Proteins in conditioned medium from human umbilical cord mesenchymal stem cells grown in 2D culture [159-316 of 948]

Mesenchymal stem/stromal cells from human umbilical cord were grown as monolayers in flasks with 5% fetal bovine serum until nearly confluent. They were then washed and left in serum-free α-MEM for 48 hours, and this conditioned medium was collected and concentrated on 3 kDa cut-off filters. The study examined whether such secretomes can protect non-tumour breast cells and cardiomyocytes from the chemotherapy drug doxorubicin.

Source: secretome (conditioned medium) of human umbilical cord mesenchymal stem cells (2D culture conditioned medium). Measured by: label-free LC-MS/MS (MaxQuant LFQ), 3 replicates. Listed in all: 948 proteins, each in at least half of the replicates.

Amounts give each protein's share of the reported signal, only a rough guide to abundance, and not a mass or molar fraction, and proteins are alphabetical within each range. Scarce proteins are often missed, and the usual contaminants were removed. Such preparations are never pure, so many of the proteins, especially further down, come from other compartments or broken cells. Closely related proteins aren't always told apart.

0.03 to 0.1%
ACTR3, Actin-related protein 3 [P61158]; known location: cytoplasm and cytoskeleton
ADAM9, Disintegrin and metalloproteinase domain-containing protein 9 [Q13443]; known location: cell membrane and secreted
ADAMTS12, A disintegrin and metalloproteinase with thrombospondin motifs 12 [P58397]; known location: secreted and extracellular space
AHNAK, Neuroblast differentiation-associated protein AHNAK [Q09666]; known location: nucleus
ANXA1, Annexin A1 [P04083]; known location: nucleus and cytoplasm
ANXA6, Annexin A6 [P08133]; known location: cytoplasm and melanosome
ARHGDIA, Rho GDP-dissociation inhibitor 1 [P52565]; known location: cytoplasm
BASP1, Brain acid soluble protein 1 [P80723]; known location: cell membrane and cell projection
BMP1, Bone morphogenetic protein 1 [P13497]; known location: Golgi and secreted
CALM1, Calmodulin-1 [P0DP23]; known location: cytoplasm and cytoskeleton
CAP1, Adenylyl cyclase-associated protein 1 [Q01518]; known location: cell membrane
CCDC80, Coiled-coil domain-containing protein 80 [Q76M96]; known location: secreted and extracellular space
CD109, CD109 antigen [Q6YHK3]; known location: cell membrane
CD59, CD59 glycoprotein [P13987]; known location: cell membrane and secreted
CDH11, Cadherin-11 [P55287]; known location: cell membrane
CLEC11A, C-type lectin domain family 11 member A [Q9Y240]; known location: cytoplasm and secreted
CLIC4, Chloride intracellular channel protein 4 [Q9Y696]; known location: cytoplasm and cytoskeleton
CLTC, Clathrin heavy chain 1 [Q00610]; known location: cytoplasmic vesicle membrane and membrane
CSTB, Cystatin-B [P04080]; known location: cytoplasm and nucleus
CXCL1, Growth-regulated alpha protein [P09341]; known location: secreted
CYR61, Protein CYR61 [CYR61_HUMAN]
DAG1, Dystroglycan 1 [Q14118]; known location: secreted and extracellular space
EDIL3, EGF-like repeat and discoidin I-like domain-containing protein 3 [O43854]; known location: secreted
EEF1G, Elongation factor 1-gamma [P26641]
EFEMP2, EGF-containing fibulin-like extracellular matrix protein 2 [O95967]; known location: secreted and extracellular space
EIF5A/EIF5AL1, Eukaryotic translation initiation factor 5A-1 [P63241]; known location: cytoplasm and nucleus
EMILIN1, EMILIN-1 [Q9Y6C2]; known location: secreted and extracellular space
EXT1, Exostosin-1 [Q16394]; known location: Golgi and endoplasmic reticulum
FBLN1, Fibulin-1 [P23142]; known location: secreted and extracellular space
FKBP10, Peptidyl-prolyl cis-trans isomerase FKBP10 [Q96AY3]; known location: endoplasmic reticulum
FSCN1, Fascin [Q16658]; known location: cytoplasm and cytosol
GAS6, Growth arrest-specific protein 6 [Q14393]; known location: secreted
GGH, Gamma-glutamyl hydrolase [Q92820]; known location: secreted and extracellular space
GPC1, Glypican-1 [P35052]; known location: cell membrane and endosome
H2AC14, Histone H2A type 1-J [Q99878]; known location: nucleus and chromosome
HEXB, Beta-hexosaminidase subunit beta [P07686]; known location: lysosome and cytoplasmic vesicle
HLA-A, HLA class I histocompatibility antigen, A alpha chain [P04439]; known location: cell membrane and endoplasmic reticulum
HMGB1, High mobility group protein B1 [P09429]; known location: nucleus and chromosome
HNRNPA2B1, Heterogeneous nuclear ribonucleoproteins A2/B1 [P22626]; known location: nucleus and nucleoplasm
HSP90AB1, Heat shock protein HSP 90-beta [P08238]; known location: cytoplasm and melanosome
HSP90B1, Endoplasmin [P14625]; known location: endoplasmic reticulum and sarcoplasmic reticulum lumen
HSPB1, Heat shock protein beta-1 [P04792]; known location: cytoplasm and nucleus
HTRA1, Serine protease HTRA1 [Q92743]; known location: cell membrane and secreted
IQGAP1, Ras GTPase-activating-like protein IQGAP1 [P46940]; known location: cell membrane and nucleus
ITGB1, Integrin beta-1 [P05556]; known location: cell membrane and cell projection
ITGBL1, Integrin beta-like protein 1 [O95965]; known location: secreted
KRT18, Keratin, type I cytoskeletal 18 [P05783]; known location: nucleus and cytoplasm
LAMC2, Laminin subunit gamma-2 [Q13753]; known location: secreted and extracellular space
LOX, Protein-lysine 6-oxidase [P28300]; known location: secreted and extracellular space
LRP1, Prolow-density lipoprotein receptor-related protein 1 [Q07954]; known location: cell membrane and membrane
MAN1A1, Mannosyl-oligosaccharide 1,2-alpha-mannosidase IA [P33908]; known location: Golgi
MDH1, Malate dehydrogenase, cytoplasmic [P40925]; known location: cytoplasm and cytosol
MFAP2, Microfibrillar-associated protein 2 [P55001]; known location: secreted and extracellular space
MIF, Macrophage migration inhibitory factor [P14174]; known location: secreted and cytoplasm
MMP3, Stromelysin-1 [P08254]; known location: secreted and extracellular space
MRC2, C-type mannose receptor 2 [Q9UBG0]; known location: membrane
MYL6, Myosin light polypeptide 6 [P60660]
NEO1, Neogenin [Q92859]; known location: cell membrane
NPC2, NPC intracellular cholesterol transporter 2 [P61916]; known location: secreted and endoplasmic reticulum
NPM1, Nucleophosmin [P06748]; known location: nucleus and nucleolus
NRP2, Neuropilin-2 [O60462]; known location: membrane and secreted
OLFML3, Olfactomedin-like protein 3 [Q9NRN5]; known location: secreted
PDIA4, Protein disulfide-isomerase A4 [P13667]; known location: endoplasmic reticulum and melanosome
PGD, 6-phosphogluconate dehydrogenase, decarboxylating [P52209]; known location: cytoplasm
PLAT, Tissue-type plasminogen activator [P00750]; known location: secreted and extracellular space
PLTP, Phospholipid transfer protein [P55058]; known location: secreted and nucleus
PRDX2, Peroxiredoxin-2 [P32119]; known location: cytoplasm
PTK7, Inactive tyrosine-protein kinase 7 [Q13308]; known location: membrane and cell junction
PTX3, Pentraxin-related protein PTX3 [P26022]; known location: secreted
QPCT, Glutaminyl-peptide cyclotransferase [Q16769]; known location: secreted
RCN3, Reticulocalbin-3 [Q96D15]; known location: endoplasmic reticulum
RPLP2, Large ribosomal subunit protein P2 [P05387]
SERPINE2, Glia-derived nexin [P07093]; known location: secreted and extracellular space
SERPINF1, Pigment epithelium-derived factor [P36955]; known location: secreted and melanosome
SET/SETSIP, Protein SET [Q01105]; known location: cytoplasm and cytosol
SPOCK1, Testican-1 [Q08629]; known location: secreted and extracellular space
SPTBN1, Spectrin beta chain, non-erythrocytic 1 [Q01082]; known location: cytoplasm and cytoskeleton
THY1, Thy-1 membrane glycoprotein [P04216]; known location: cell membrane
TNC, Tenascin [P24821]; known location: secreted and extracellular space
TPM1, Tropomyosin alpha-1 chain [P09493]; known location: cytoplasm and cytoskeleton
TUBB4B, Tubulin beta-4B chain [P68371]; known location: cytoplasm and cytoskeleton
TXN, Thioredoxin [P10599]; known location: nucleus and cytoplasm
TXNDC5, Thioredoxin domain-containing protein 5 [Q8NBS9]; known location: endoplasmic reticulum
TXNRD1, Thioredoxin reductase 1, cytoplasmic [Q16881]; known location: cytoplasm and nucleus
UBE2L3, Ubiquitin-conjugating enzyme E2 L3 [P68036]; known location: nucleus and cytoplasm
YWHAQ, 14-3-3 protein theta [P27348]; known location: cytoplasm
ZYX, Zyxin [Q15942]; known location: cytoplasm and cytoskeleton

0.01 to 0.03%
AEBP1, Adipocyte enhancer-binding protein 1 [Q8IUX7]; known location: secreted and cytoplasm
AKR1A1, Aldo-keto reductase family 1 member A1 [P14550]; known location: cytoplasm and cytosol
ALCAM, CD166 antigen [Q13740]; known location: cell membrane and cell projection
ANTXR1, Anthrax toxin receptor 1 [Q9H6X2]; known location: cell membrane and cell projection
ARPC1B, Actin-related protein 2/3 complex subunit 1B [O15143]; known location: cytoplasm and cytoskeleton
ARPC2, Actin-related protein 2/3 complex subunit 2 [O15144]; known location: cytoplasm and cytoskeleton
B4GALT1, Beta-1,4-galactosyltransferase 1 [P15291]; known location: Golgi and cell membrane
CALD1, Caldesmon [Q05682]; known location: cytoplasm and cytoskeleton
COL18A1, Collagen alpha-1(XVIII) chain [P39060]; known location: secreted and extracellular space
CORO1C, Coronin-1C [Q9ULV4]; known location: cell membrane and cell projection
CPA4, Carboxypeptidase A4 [Q9UI42]; known location: secreted
CSPG4, Chondroitin sulfate proteoglycan 4 [Q6UVK1]; known location: cell membrane and apical cell membrane
CSRP1, Cysteine and glycine-rich protein 1 [P21291]; known location: nucleus
CTSZ, Cathepsin Z [Q9UBR2]; known location: lysosome
CXCL3, C-X-C motif chemokine 3 [P19876]; known location: secreted
CXCL5, C-X-C motif chemokine 5 [P42830]; known location: secreted
CYCS, Cytochrome c [P99999]; known location: mitochondrion
DBI, Acyl-CoA-binding protein [P07108]; known location: endoplasmic reticulum and Golgi
DSTN, Destrin [P60981]
EEF1D, Elongation factor 1-delta [P29692]; known location: nucleus
EZR, Ezrin [P15311]; known location: apical cell membrane and cell projection
FAP, Prolyl endopeptidase FAP [Q12884]; known location: cell surface and cell membrane
FASN, Fatty acid synthase [P49327]; known location: cytoplasm and melanosome
FKBP1A, Peptidyl-prolyl cis-trans isomerase FKBP1A [P62942]; known location: cytoplasm and cytosol
FLT1, Vascular endothelial growth factor receptor 1 [P17948]; known location: cell membrane and endosome
GALNT2, Polypeptide N-acetylgalactosaminyltransferase 2 [Q10471]; known location: Golgi and secreted
GALNT5, Polypeptide N-acetylgalactosaminyltransferase 5 [Q7Z7M9]; known location: Golgi
GANAB, Neutral alpha-glucosidase AB [Q14697]; known location: endoplasmic reticulum and Golgi
GBE1, 1,4-alpha-glucan-branching enzyme [Q04446]
GOT2, Aspartate aminotransferase, mitochondrial [P00505]; known location: mitochondrion and cell membrane
GSTO1, Glutathione S-transferase omega-1 [P78417]; known location: cytoplasm and cytosol
H4C1, Histone H4 [P62805]; known location: nucleus and chromosome
HNRNPK, Heterogeneous nuclear ribonucleoprotein K [P61978]; known location: cytoplasm and nucleus
IGFBP3, Insulin-like growth factor-binding protein 3 [P17936]; known location: secreted and nucleus
IPO5, Importin-5 [O00410]; known location: cytoplasm and nucleus
KPNB1, Importin subunit beta-1 [Q14974]; known location: cytoplasm and nucleus
MAN2A1, Alpha-mannosidase 2 [Q16706]; known location: Golgi
MARCKS, Myristoylated alanine-rich C-kinase substrate [P29966]; known location: cell membrane and cytoplasm
MDK, Midkine [P21741]; known location: secreted
MTPN, Myotrophin [P58546]; known location: cytoplasm and nucleus
MVP, Major vault protein [Q14764]; known location: cytoplasm and nucleus
MYDGF, Myeloid-derived growth factor [Q969H8]; known location: secreted and endoplasmic reticulum
MYH10, Myosin-10 [P35580]; known location: cell projection and lamellipodium
MYL9, Myosin regulatory light polypeptide 9 [P24844]; known location: cytoplasm and cytoskeleton
NCL, Nucleolin [P19338]; known location: nucleus and nucleolus
NRP1, Neuropilin-1 [O14786]; known location: secreted and mitochondrion
PARK7, Parkinson disease protein 7 [Q99497]; known location: cell membrane and cytoplasm
PDIA6, Protein disulfide-isomerase A6 [Q15084]; known location: endoplasmic reticulum and cell membrane
PGM2, Phosphopentomutase [Q96G03]; known location: cytoplasm and cytosol
PLIN3, Perilipin-3 [O60664]; known location: lipid droplet and endosome membrane
PLOD2, Procollagen-lysine,2-oxoglutarate 5-dioxygenase 2 [O00469]; known location: rough endoplasmic reticulum membrane
PLOD3, Multifunctional procollagen lysine hydroxylase and glycosyltransferase LH3 [O60568]; known location: rough endoplasmic reticulum and endoplasmic reticulum
PRDX4, Peroxiredoxin-4 [Q13162]; known location: cytoplasm and endoplasmic reticulum
PSMA7, Proteasome subunit alpha type-7 [O14818]; known location: cytoplasm and nucleus
PSME2, Proteasome activator complex subunit 2 [Q9UL46]
PTBP1, Polypyrimidine tract-binding protein 1 [P26599]; known location: nucleus
PTRF, Polymerase I and transcript release factor [PTRF_HUMAN]
RBM3, RNA-binding protein 3 [P98179]; known location: nucleus and cytoplasm
RNH1, Ribonuclease inhibitor [P13489]; known location: cytoplasm and nucleus
RPS12, Small ribosomal subunit protein eS12 [P25398]; known location: cytoplasm and nucleus
RRBP1, Ribosome-binding protein 1 [Q9P2E9]; known location: endoplasmic reticulum
SERPINB2, Plasminogen activator inhibitor 2 [P05120]; known location: cytoplasm and secreted
SH3BGRL, Adapter SH3BGRL [O75368]; known location: cytoplasm and cytosol
SOD2, Superoxide dismutase [Mn], mitochondrial [P04179]; known location: mitochondrion
SRPX2, Sushi repeat-containing protein SRPX2 [O60687]; known location: secreted and cytoplasm
STC1, Stanniocalcin-1 [P52823]; known location: secreted
TFPI2, Tissue factor pathway inhibitor 2 [P48307]; known location: secreted
TMSB4X, Thymosin beta-4 [P62328]; known location: cytoplasm and cytoskeleton
TPT1, Translationally-controlled tumor protein [P13693]; known location: cytoplasm
VASN, Vasorin [Q6EMK4]; known location: membrane and secreted
VEGFC, Vascular endothelial growth factor C [P49767]; known location: secreted